## Danio rerio nectin1b (Nectin 1b) [B0JYH6]

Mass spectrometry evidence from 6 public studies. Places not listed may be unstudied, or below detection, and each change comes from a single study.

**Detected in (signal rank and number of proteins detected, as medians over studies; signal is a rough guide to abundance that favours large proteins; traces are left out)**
eye [#310 of 1700 (2 studies, 250 to 370)]
larva [#470 of 3500 (2 studies, 270 to 670)]
PAC2 cells [#1100 of 6400 (1 study)]
embryo [#1700 of 7700 (1 study)]

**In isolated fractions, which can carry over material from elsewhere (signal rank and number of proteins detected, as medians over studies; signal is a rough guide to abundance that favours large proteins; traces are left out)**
retina photoreceptors, outer segments [#130 of 1000 (1 study)]

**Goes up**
day 14 (stationary phase) vs day 8 (exponential phase) [zebrafish PAC2 embryonic cell line cultured cells]: 1.8-fold (n=4)
day 28 (late stationary phase) vs day 4 (early exponential phase) [zebrafish PAC2 embryonic cell line cultured cells]: 3.1-fold (n=3)
day 18 (early stationary phase) vs day 7 (mid-exponential phase) [zebrafish PAC2 embryonic cell line cultured cells]: 2-fold (n=3)